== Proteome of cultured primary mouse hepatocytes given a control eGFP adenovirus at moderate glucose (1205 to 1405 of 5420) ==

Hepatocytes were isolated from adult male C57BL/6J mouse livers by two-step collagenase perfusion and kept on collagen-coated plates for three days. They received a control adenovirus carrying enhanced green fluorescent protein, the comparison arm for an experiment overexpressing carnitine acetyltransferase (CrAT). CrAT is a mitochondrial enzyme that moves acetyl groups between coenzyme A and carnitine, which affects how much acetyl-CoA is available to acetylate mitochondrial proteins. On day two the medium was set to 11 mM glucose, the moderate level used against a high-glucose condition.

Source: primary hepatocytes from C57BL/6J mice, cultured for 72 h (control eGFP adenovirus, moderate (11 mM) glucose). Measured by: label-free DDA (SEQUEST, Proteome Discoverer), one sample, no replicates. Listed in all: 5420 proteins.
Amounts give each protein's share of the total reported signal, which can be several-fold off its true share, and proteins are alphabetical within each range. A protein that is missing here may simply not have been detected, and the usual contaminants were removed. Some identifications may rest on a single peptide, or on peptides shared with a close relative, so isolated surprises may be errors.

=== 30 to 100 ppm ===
Abcc2 (ATP-binding cassette sub-family C member 2) [Q8VI47]
Abcc6 (ATP-binding cassette sub-family C member 6) [Q9R1S7]
Abcf2 (ATP-binding cassette sub-family F member 2) [Q99LE6]
Acat2 (Acetyl-CoA acetyltransferase, cytosolic) [Q8CAY6]
Acsf3 (Malonate--CoA ligase ACSF3, mitochondrial) [Q3URE1]
Afdn (Afadin) [Q9QZQ1]
Aimp2 (Aminoacyl tRNA synthase complex-interacting multifunctional protein 2) [Q8R010]
Alcam (CD166 antigen) [Q61490]
Aldh16a1 (Aldehyde dehydrogenase family 16 member A1) [A0A1B0GSU0]
Anpep (Aminopeptidase N) [P97449]
Ap2a1 (AP-2 complex subunit alpha-1) [P17426]
Apmap (Adipocyte plasma membrane-associated protein) [Q9D7N9]
Apoc1 (Apolipoprotein C-I) [P34928]
Apool (MICOS complex subunit Mic27) [Q78IK4]
Arf6 (ADP-ribosylation factor 6) [P62331]
Arl6ip5 (PRA1 family protein 3) [Q8R5J9]
Arpc5 (Actin-related protein 2/3 complex subunit 5) [Q9CPW4]
Atp5pf (ATP synthase peripheral stalk subunit F6, mitochondrial) [P97450]
Atp6v1b2 (V-type proton ATPase subunit B, brain isoform) [P62814]
Atxn2l (Ataxin 2-like) [A0A0U1RPL0]
B2m (Beta-2-microglobulin) [P01887]
Baiap2l1 (BAR/IMD domain-containing adapter protein 2-like 1) [Q9DBJ3]
Bco1 (Beta,beta-carotene 15,15'-dioxygenase) [Q9JJS6]
Bola2 (BolA-like protein 2) [Q8BGS2]
Bsg (Basigin) [P18572]
Cad (Multifunctional protein CAD) [B2RQC6]
Caprin1 (Caprin-1) [Q60865]
Cd2ap (CD2-associated protein) [Q9JLQ0]
Cdc37 (Hsp90 co-chaperone Cdc37) [Q61081]
Cdv3 (Protein CDV3) [Q4VAA2]
Cmas (N-acylneuraminate cytidylyltransferase) [A0A0R4J0B4]
Coa7 (Cytochrome c oxidase assembly factor 7) [Q921H9]
Cobll1 (Cordon-bleu protein-like 1) [Q3UMF0]
Cope (Coatomer subunit epsilon) [O89079]
Cops5 (COP9 signalosome complex subunit 5) [O35864]
Coq8a (Atypical kinase COQ8A, mitochondrial) [Q60936]
Cox7c (Cytochrome c oxidase subunit 7C, mitochondrial) [P17665]
Cp (Ceruloplasmin) [G3X8Q5]
Cpne1 (Copine-1) [Q8C166]
Crat (Carnitine O-acetyltransferase) [P47934]
Crip2 (Cysteine-rich protein 2) [Q9DCT8]
Cul1 (Cullin-1) [Q9WTX6]
Cul3 (Cullin-3) [Q9JLV5]
Cyp4f15 (Cytochrome P450 CYP4F15) [Q99N18]
Ddi2 (DNA-damage inducible protein 2) [A0ABA7IXF2]
Ddx19a (ATP-dependent RNA helicase DDX19A) [Q61655]
Ddx6 (Probable ATP-dependent RNA helicase DDX6) [P54823]
Dhcr7 (7-dehydrocholesterol reductase) [A0A140LIT2]
Dhfr (Dihydrofolate reductase) [P00375]
Dhx15 (ATP-dependent RNA helicase DHX15) [O35286]
Dnaja3 (DnaJ homolog subfamily A member 3, mitochondrial) [Q99M87]
Dnajb11 (DnaJ homolog subfamily B member 11) [Q99KV1]
Dsg2 (Desmoglein-2) [O55111]
Echdc1 (Ethylmalonyl-CoA decarboxylase) [Q9D9V3]
Ecpas (Proteasome adapter and scaffold protein ECM29) [Q6PDI5]
Eea1 (Early endosome antigen 1) [Q8BL66]
Eif2a (Eukaryotic translation initiation factor 2A) [Q8BJW6]
Eif3g (Eukaryotic translation initiation factor 3 subunit G) [Q9Z1D1]
Eif4g2 (Eukaryotic translation initiation factor 4 gamma 2) [G3XA17]
Ewsr1 (RNA-binding protein EWS) [Q5SUS9]
F2 (Prothrombin) [P19221]
Fabp4 (Fatty acid-binding protein, adipocyte) [P04117]
Fam136a (Protein FAM136A) [Q9CR98]
Fkbp2 (Peptidyl-prolyl cis-trans isomerase FKBP2) [P45878]
Flii (Protein flightless-1 homolog) [Q9JJ28]
Fubp1 (Far upstream element-binding protein 1) [A0A0G2JGW9]
Fus (RNA-binding protein FUS) [P56959]
Fxr1 (RNA-binding protein FXR1) [Q61584]
Gamt (Guanidinoacetate N-methyltransferase) [O35969]
Gchfr (GTP cyclohydrolase 1 feedback regulatory protein) [P99025]
Gclm (Glutamate--cysteine ligase regulatory subunit) [O09172]
Gdi1 (Rab GDP dissociation inhibitor alpha) [P50396]
Gfpt1 (Glutamine--fructose-6-phosphate aminotransferase [isomerizing] 1) [P47856]
Glrx3 (Glutaredoxin-3) [Q9CQM9]
Gnb1 (Guanine nucleotide-binding protein G(I)/G(S)/G(T) subunit beta-1) [P62874]
Gphn (Gephyrin) [A0JNY3]
Gstm6 (Glutathione S-transferase) [G5E8M7]
Gstm7 (Glutathione S-transferase Mu 7) [Q80W21]
Herc4 (Probable E3 ubiquitin-protein ligase HERC4) [Q6PAV2]
Hip1r (Huntingtin-interacting protein 1-related protein) [Q9JKY5]
Hp (Haptoglobin) [Q61646]
Hpx (Hemopexin) [Q91X72]
Hsd17b6 (17-beta-hydroxysteroid dehydrogenase type 6) [Q9R092]
Hykk (Hydroxylysine kinase) [Q5U5V2]
Iah1 (Isoamyl acetate-hydrolyzing esterase 1 homolog) [Q9DB29]
Idh3g (Isocitrate dehydrogenase [NAD] subunit gamma 1, mitochondrial) [P70404]
Igkv1-122 (Immunoglobulin kappa chain variable 1-122) [A0A140T8M9]
Ilk (Scaffold protein ILK) [O55222]
Ipo9 (Importin-9) [Q91YE6]
Itpa (Inosine triphosphate pyrophosphatase) [Q9D892]
Jup (Junction plakoglobin) [Q02257]
Kif5b (Kinesin-1 heavy chain) [Q61768]
Lgals1 (Galectin-1) [P16045]
Lin7c (Protein lin-7 homolog C) [O88952]
Lonp2 (Lon protease homolog 2, peroxisomal) [Q9DBN5]
Lss (Lanosterol synthase) [Q8BLN5]
Matr3 (Matrin-3) [Q8K310]
Mcee (Methylmalonyl-CoA epimerase, mitochondrial) [Q9D1I5]
Memo1 (Protein MEMO1) [Q91VH6]
Mlec (Malectin) [Q6ZQI3]
Mlf2 (Myeloid leukemia factor 2) [Q99KX1]
Mri1 (Methylthioribose-1-phosphate isomerase) [Q9CQT1]
Mrps15 (Small ribosomal subunit protein uS15m) [Q9DC71]
Mrps31 (Small ribosomal subunit protein mS31) [Q61733]
Mrps34 (Small ribosomal subunit protein mS34) [Q9JIK9]
Mrps6 (Small ribosomal subunit protein bS6m) [P58064]
Mtdh (Protein LYRIC) [Q80WJ7]
Naga (Alpha-N-acetylgalactosaminidase) [Q9QWR8]
Ndufb6 (NADH dehydrogenase [ubiquinone] 1 beta subcomplex subunit 6) [Q3UIU2]
Ndufs6 (NADH dehydrogenase [ubiquinone] iron-sulfur protein 6, mitochondrial) [P52503]
Nfs1 (Cysteine desulfurase) [Q9Z1J3]
Npepps (Puromycin-sensitive aminopeptidase) [Q11011]
Nub1 (NEDD8 ultimate buster 1) [A0A0G2JGQ4]
Nudc (Nuclear migration protein nudC) [O35685]
Oasl1 (2'-5'-oligoadenylate synthase-like protein 1) [Q8VI94]
Ociad1 (OCIA domain-containing protein 1) [Q9CRD0]
Oxsm (3-oxoacyl-[acyl-carrier-protein] synthase, mitochondrial) [Q9D404]
Pcbp2 (Poly(rC)-binding protein 2) [Q61990]
Pdcd5 (Programmed cell death protein 5) [P56812]
Pdcd6 (Programmed cell death protein 6) [P12815]
Pdxk (Pyridoxal kinase) [Q8K183]
Pdzk1 (Na/Pi cotransporter C-terminal-associated protein 1) [A0A0R4J1V0]
Pfkfb1 (6-phosphofructo-2-kinase/fructose-2,6-bisphosphatase 1) [P70266]
Pgp (Glycerol-3-phosphate phosphatase) [Q8CHP8]
Plaa (Phospholipase A-2-activating protein) [P27612]
Plg (Plasminogen) [P20918]
Plpbp (Pyridoxal phosphate homeostasis protein) [Q9Z2Y8]
Pmvk (Phosphomevalonate kinase) [Q9D1G2]
Poldip2 (Polymerase delta-interacting protein 2) [Q91VA6]
Pon3 (Serum paraoxonase/lactonase 3) [Q62087]
Ppm1a (Protein phosphatase 1A) [P49443]
Ppm1b (Protein phosphatase 1B) [Q99NF7]
Ppp4r1 (Serine/threonine-protein phosphatase 4 regulatory subunit 1) [E9QPR5]
Prpsap1 (Phosphoribosyl pyrophosphate synthetase-associated protein 1) [B1AT82]
Psap (Prosaposin) [J3QPG5]
Psme3 (Proteasome activator complex subunit 3) [P61290]
Pycr3 (Pyrroline-5-carboxylate reductase 3) [Q9DCC4]
Ralb (Ras-related protein Ral-B) [Q9JIW9]
Ranbp1 (Ran-specific GTPase-activating protein) [P34022]
Ranbp2 (E3 SUMO-protein ligase RanBP2) [Q9ERU9]
Rbm39 (RNA-binding protein 39) [Q8VH51]
Rhog (Rho-related GTP-binding protein RhoG) [P84096]
Rnf213 (E3 ubiquitin-protein ligase RNF213) [A0A8I4P9C4]
Rnpep (Aminopeptidase B) [Q8VCT3]
Rpl31 (Large ribosomal subunit protein eL31) [P62900]
Rps24 (Small ribosomal subunit protein eS24) [P62849]
Rps27 (Small ribosomal subunit protein eS27) [Q6ZWU9]
Rps27l (Small ribosomal subunit protein eS27-like) [Q6ZWY3]
RTRAF (RNA transcription, translation and transport factor protein) [Q9CQE8]
Ruvbl2 (RuvB-like 2) [Q9WTM5]
S100a6 (Protein S100-A6) [P14069]
Scly (Selenocysteine lyase) [A0A0R4J069]
Scpep1 (Retinoid-inducible serine carboxypeptidase) [Q920A5]
Sec24a (Protein transport protein Sec24A) [Q3U2P1]
Sec63 (Translocation protein SEC63 homolog) [Q8VHE0]
Septin7 (Septin) [E9Q1G8]
Serpine1 (Plasminogen activator inhibitor 1) [G5E899]
Sf3a1 (Splicing factor 3A subunit 1) [Q8K4Z5]
Sf3a3 (Splicing factor 3A subunit 3) [Q9D554]
Sf3b1 (Splicing factor 3B subunit 1) [G5E866]
Sf3b2 (Splicing factor 3B subunit 2) [Q3UJB0]
Sf3b3 (Splicing factor 3B subunit 3) [Q921M3]
Shpk (Sedoheptulokinase) [Q9D5J6]
Shtn1 (Shootin-1) [Q8K2Q9]
Slc3a2 (Amino acid transporter heavy chain SLC3A2) [P10852]
Snrnp70 (U1 small nuclear ribonucleoprotein 70 kDa) [Q62376]
Snrpa (U1 small nuclear ribonucleoprotein A) [Q62189]
Snrpn (Small nuclear ribonucleoprotein-associated protein N) [P63163]
Snu13 (NHP2-like protein 1) [Q9D0T1]
Snx2 (Sorting nexin-2) [Q9CWK8]
Snx5 (Sorting nexin-5) [Q9D8U8]
Spcs2 (Signal peptidase complex subunit 2) [Q9CYN2]
Spryd4 (SPRY domain-containing protein 4) [Q91WK1]
Srp54 (Signal recognition particle subunit SRP54) [P14576]
Srrm2 (Serine/arginine repetitive matrix protein 2) [Q8BTI8]
Stat1 (Signal transducer and activator of transcription) [A0A087WSP5]
Sts (Steryl-sulfatase) [P50427]
Syt17 (Synaptotagmin-17) [Q920M7]
Tardbp (TAR DNA-binding protein 43) [Q921F2]
Thrap3 (Thyroid hormone receptor-associated protein 3) [Q569Z6]
Tmed7 (Transmembrane emp24 domain-containing protein 7) [D3YZZ5]
Tmod3 (Tropomodulin-3) [Q9JHJ0]
Tpd52l2 (Tumor protein D52-like 2) [A2AUD5]
Tpr (Nucleoprotein TPR) [F6ZDS4]
Trim28 (Transcription intermediary factor 1-beta) [Q62318]
Ttc1 (Tetratricopeptide repeat protein 1) [Q91Z38]
Ttll12 (Tubulin--tyrosine ligase-like protein 12) [Q3UDE2]
Txndc17 (Thioredoxin domain-containing protein 17) [Q9CQM5]
Txnrd2 (thioredoxin-disulfide reductase) [A0A0M3HEQ0]
U2af1 (Splicing factor U2AF 35 kDa subunit) [Q9D883]
Ube2m (NEDD8-conjugating enzyme Ubc12) [P61082]
Uchl3 (Ubiquitin carboxyl-terminal hydrolase isozyme L3) [Q9JKB1]
Ugt1a6b (UDP-glucuronosyltransferase) [K9J7B2]
Upb1 (Beta-ureidopropionase) [Q8VC97]
Usp24 (Ubiquitin carboxyl-terminal hydrolase 24) [A0AAG1F6P4]
Usp5 (Ubiquitin carboxyl-terminal hydrolase 5) [P56399]
Vat1 (Synaptic vesicle membrane protein VAT-1 homolog) [Q62465]
Vps29 (Vacuolar protein sorting-associated protein 29) [Q9QZ88]
Vwa5a (von Willebrand factor A domain-containing protein 5A) [Q99KC8]
Xpo1 (Exportin-1) [Q6P5F9]
Zpr1 (Zinc finger protein ZPR1) [Q62384]